Title: Precursor RNA processing 3, isoform A (Prp3) in Drosophila melanogaster [Q9VW52]

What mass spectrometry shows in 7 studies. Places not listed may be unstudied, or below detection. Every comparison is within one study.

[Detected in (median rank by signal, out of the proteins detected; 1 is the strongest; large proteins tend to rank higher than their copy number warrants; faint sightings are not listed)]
* S2R+ cells	no. 2600 of 4200 (1 study)
* head	no. 3200 of 5800 (2 studies, 2900 to 3400)
* prepupa	no. 4100 of 6900 (1 study)

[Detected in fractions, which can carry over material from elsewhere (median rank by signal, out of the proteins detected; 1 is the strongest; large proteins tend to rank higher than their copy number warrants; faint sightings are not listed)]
* embryo, nucleus	no. 680 of 3600 (1 study)

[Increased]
* salm knockdown vs wild type — indirect flight muscles of adult Drosophila melanogaster — 3.3-fold (n=2)
* Fl(2)d knockdown vs lacZ control knockdown — Drosophila S2R+ cells — 1.6-fold (n=4)

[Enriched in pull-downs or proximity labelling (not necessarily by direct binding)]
* SmD3::HA pull-down vs no-tag control — anti-HA pull-downs from wing imaginal discs of third-instar Drosophila melanogaster larvae — 2.1-fold (n=4)